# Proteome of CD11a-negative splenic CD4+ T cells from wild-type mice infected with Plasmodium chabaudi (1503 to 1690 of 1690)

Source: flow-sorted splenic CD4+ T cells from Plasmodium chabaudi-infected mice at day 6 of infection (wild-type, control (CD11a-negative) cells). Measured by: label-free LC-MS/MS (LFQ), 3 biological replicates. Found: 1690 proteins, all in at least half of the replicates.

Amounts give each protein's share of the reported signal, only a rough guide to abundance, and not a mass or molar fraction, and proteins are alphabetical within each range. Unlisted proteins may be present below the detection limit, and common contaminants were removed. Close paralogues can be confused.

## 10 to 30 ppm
* Aatf – Protein AATF
* Acat2 – Acetyl-CoA acetyltransferase, cytosolic
* Acot7 – Cytosolic acyl coenzyme A thioester hydrolase
* Adpgk – ADP-dependent glucokinase
* Akap13 – A-kinase anchor protein 13
* Akr7a2 – Aflatoxin B1 aldehyde reductase member 2
* Ap1g1 – AP-1 complex subunit gamma-1
* Ap1g2 – AP-1 complex subunit gamma-like 2
* Ap2a1 – AP-2 complex subunit alpha-1
* Aqr – RNA helicase aquarius
* Arf4 – ADP-ribosylation factor 4
* Arhgef2 – Rho guanine nucleotide exchange factor 2
* Atg7 – Ubiquitin-like modifier-activating enzyme ATG7
* Atrx – Transcriptional regulator ATRX
* Atxn2l – Ataxin-2-like protein
* Babam2 – BRISC and BRCA1-A complex member 2
* Bcl2 – Apoptosis regulator Bcl-2
* Casp6 – Caspase-6
* Cds2 – Phosphatidate cytidylyltransferase 2
* Cherp – Calcium homeostasis endoplasmic reticulum protein
* Chlsn – Cholesin
* Cirbp – Cold-inducible RNA-binding protein
* Ckap5 – Cytoskeleton-associated protein 5
* Cpsf3 – Cleavage and polyadenylation specificity factor subunit 3
* Crot – Peroxisomal carnitine O-octanoyltransferase
* Ctdp1 – RNA polymerase II subunit A C-terminal domain phosphatase
* Cul3 – Cullin-3
* Cul4b – Cullin-4B
* Dennd2d – DENN domain-containing protein 2D
* Dhrs4 – Dehydrogenase/reductase SDR family member 4
* Dock11 – Dedicator of cytokinesis protein 11
* Dpp4 – Dipeptidyl peptidase 4
* Drap1 – Dr1-associated corepressor
* Dtd1 – D-aminoacyl-tRNA deacylase 1
* Dync1i2 – Cytoplasmic dynein 1 intermediate chain 2
* Ebna1bp2 – Probable rRNA-processing protein EBP2
* Eed – Polycomb protein EED
* Efl1 – Elongation factor-like GTPase 1
* Elac2 – Zinc phosphodiesterase ELAC protein 2
* Elf1 – ETS-related transcription factor Elf-1
* Emg1 – Ribosomal RNA small subunit methyltransferase NEP1
* Erp29 – Endoplasmic reticulum resident protein 29
* Exosc4 – Exosome complex component RRP41
* Faah – Fatty-acid amide hydrolase 1
* Foxk1 – Forkhead box protein K1
* Ftl1 – Ferritin light chain 1
* G3bp2 – Ras GTPase-activating protein-binding protein 2
* Galm – Galactose mutarotase
* Gbp3 – Guanylate-binding protein 3
* Ggct – Gamma-glutamylcyclotransferase
* Glul – Glutamine synthetase
* Gm2a – Ganglioside GM2 activator
* Grcc10 – Protein C10
* Gtpbp1 – GTP-binding protein 1
* Hdlbp – Vigilin
* Hmox2 – Heme oxygenase 2
* Iars2 – Isoleucine--tRNA ligase, mitochondrial
* Ifi211/Ifi205a – Interferon-activable protein 211
* Ifih1 – Interferon-induced helicase C domain-containing protein 1
* Ik – Protein Red
* Irf4 – Interferon regulatory factor 4
* Isy1 – Pre-mRNA-splicing factor ISY1 homolog
* Itgb7 – Integrin beta-7
* Kpna3 – Importin subunit alpha-4
* Larp7 – La-related protein 7
* Lat – Linker for activation of T-cells family member 1
* Lbh – Protein LBH
* Lgals3 – Galectin-3
* Lman1 – Protein ERGIC-53
* Lrba – Lipopolysaccharide-responsive and beige-like anchor protein
* Memo1 – Protein MEMO1
* Mff – Mitochondrial fission factor
* Mov10 – Putative helicase MOV-10
* Mre11 – Double-strand break repair protein MRE11
* Msh2 – DNA mismatch repair protein Msh2
* Mtx2 – Metaxin-2
* Mycbp – c-Myc-binding protein
* Nat10 – RNA cytidine acetyltransferase
* Ncbp2 – Nuclear cap-binding protein subunit 2
* Ndufa7 – NADH dehydrogenase [ubiquinone] 1 alpha subcomplex subunit 7
* Nedd8 – Ubiquitin-like protein NEDD8
* Nek7/Nek6 – Serine/threonine-protein kinase Nek7
* Nfatc1 – Nuclear factor of activated T-cells, cytoplasmic 1
* Nfkb2 – Nuclear factor NF-kappa-B p100 subunit
* Nipsnap2 – Protein NipSnap homolog 2
* Nnt – NAD(P) transhydrogenase, mitochondrial
* Nrbp1 – Nuclear receptor-binding protein
* Nrdc – Nardilysin
* Nsd3 – Histone-lysine N-methyltransferase NSD3
* Nub1 – NEDD8 ultimate buster 1
* Nudt5 – ADP-sugar pyrophosphatase
* Nup107 – Nuclear pore complex protein Nup107
* Nup35 – Nucleoporin NUP35
* Ociad1 – OCIA domain-containing protein 1
* Oxsr1 – Serine/threonine-protein kinase OSR1
* Pcif1 – mRNA (2'-O-methyladenosine-N(6)-)-methyltransferase
* Pdlim4 – PDZ and LIM domain protein 4
* Pelp1 – Proline-, glutamic acid- and leucine-rich protein 1
* Pfdn6 – Prefoldin subunit 6
* Picalm – Phosphatidylinositol-binding clathrin assembly protein
* Pip4k2b – Phosphatidylinositol 5-phosphate 4-kinase type-2 beta
* Pitrm1 – Presequence protease, mitochondrial
* Plpbp – Pyridoxal phosphate homeostasis protein
* Pold2 – DNA polymerase delta subunit 2
* Polr2e – DNA-directed RNA polymerases I, II, and III subunit RPABC1
* Ppie – Peptidyl-prolyl cis-trans isomerase E
* Ppih – Peptidyl-prolyl cis-trans isomerase H
* Ppp1r9b – Neurabin-2
* Ppp4r2 – Serine/threonine-protein phosphatase 4 regulatory subunit 2
* Prkaca – cAMP-dependent protein kinase catalytic subunit alpha
* Prpf38b – Pre-mRNA-splicing factor 38B
* Psme3ip1 – PSME3-interacting protein
* Ptms – Parathymosin
* Ptpn7 – Tyrosine-protein phosphatase non-receptor type 7
* Qrich1 – Transcriptional regulator QRICH1
* Rbm15 – RNA-binding protein 15
* Rfc2 – Replication factor C subunit 2
* Rfc5 – Replication factor C subunit 5
* Rflnb – Refilin-B
* Ripk3 – Receptor-interacting serine/threonine-protein kinase 3
* Rnaseh2c – Ribonuclease H2 subunit C
* Rrp1 – Ribosomal RNA processing protein 1 homolog A
* Rrp12 – RRP12-like protein
* Rrp1b – Ribosomal RNA processing protein 1 homolog B
* Safb2 – Scaffold attachment factor B2
* Samm50 – Sorting and assembly machinery component 50 homolog
* Selenof – Selenoprotein F
* Sell – L-selectin
* Sgpl1 – Sphingosine-1-phosphate lyase 1
* Sms – Spermine synthase
* Snx12 – Sorting nexin-12
* Srprb – Signal recognition particle receptor subunit beta
* Stk17b – Serine/threonine-protein kinase 17B
* Stk38 – Serine/threonine-protein kinase 38
* Stoml2 – Stomatin-like protein 2, mitochondrial
* Themis – Protein THEMIS
* Thoc5 – THO complex subunit 5 homolog
* Tle3 – Transducin-like enhancer protein 3
* Tm9sf3 – Transmembrane 9 superfamily member 3
* Tma7 – Translation machinery-associated protein 7
* Tmed2 – Transmembrane emp24 domain-containing protein 2
* Tmem43 – Transmembrane protein 43
* Tradd – Tumor necrosis factor receptor type 1-associated DEATH domain protein
* Ubqln1 – Ubiquilin-1
* Ubr4 – E3 ubiquitin-protein ligase UBR4
* Ugp2 – UTP--glucose-1-phosphate uridylyltransferase
* Unc119b – Protein unc-119 homolog B
* Utp3 – Something about silencing protein 10
* Wdr46 – WD repeat-containing protein 46
* Xpo5 – Exportin-5
* Xpo7 – Exportin-7
* Xrcc6 – X-ray repair cross-complementing protein 6
* Ykt6 – Synaptobrevin homolog YKT6
* Yy1/Zfp42/Yy2 – Transcriptional repressor protein YY1

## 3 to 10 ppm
* Abcf2 – ATP-binding cassette sub-family F member 2
* Arfgap2 – ADP-ribosylation factor GTPase-activating protein 2
* Arhgap30 – Rho GTPase-activating protein 30
* Carm1 – Histone-arginine methyltransferase CARM1
* Comp/Thbs4 – Cartilage oligomeric matrix protein
* Csnk1a1 – Casein kinase I isoform alpha
* Cwc22 – Pre-mRNA-splicing factor CWC22 homolog
* Cwf19l1 – CWF19-like protein 1
* Dbt – Lipoamide acyltransferase component of branched-chain alpha-keto acid dehydrogenase complex, mitochondrial
* Eps15l1 – Epidermal growth factor receptor substrate 15-like 1
* Fntb – Protein farnesyltransferase subunit beta
* Gng2 – Guanine nucleotide-binding protein G(I)/G(S)/G(O) subunit gamma-2
* Gnl3 – Guanine nucleotide-binding protein-like 3
* Hibadh – 3-hydroxyisobutyrate dehydrogenase, mitochondrial
* Hmgn2 – Non-histone chromosomal protein HMG-17
* Hsdl2 – Hydroxysteroid dehydrogenase-like protein 2
* Huwe1 – E3 ubiquitin-protein ligase HUWE1
* Iah1 – Isoamyl acetate-hydrolyzing esterase 1 homolog
* Kpna2 – Importin subunit alpha-1
* Map1s – Microtubule-associated protein 1S
* Morc3 – MORC family CW-type zinc finger protein 3
* Mtx1 – Metaxin-1
* Naa10/Naa11 – N-alpha-acetyltransferase 10
* Oxr1 – Oxidation resistance protein 1
* Pdk3 – [Pyruvate dehydrogenase (acetyl-transferring)] kinase isozyme 3, mitochondrial
* Polr2g – DNA-directed RNA polymerase II subunit RPB7
* Ppil2 – RING-type E3 ubiquitin-protein ligase PPIL2
* Prp4k – Serine/threonine-protein kinase PRP4 homolog
* Ptpn22 – Tyrosine-protein phosphatase non-receptor type 22
* Rfc3 – Replication factor C subunit 3
* Rtf2 – Replication termination factor 2
* Stat4 – Signal transducer and activator of transcription 4
* Ube2q1/Ube2q2 – Ubiquitin-conjugating enzyme E2 Q1

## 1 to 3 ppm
* Baz1a – Bromodomain adjacent to zinc finger domain protein 1A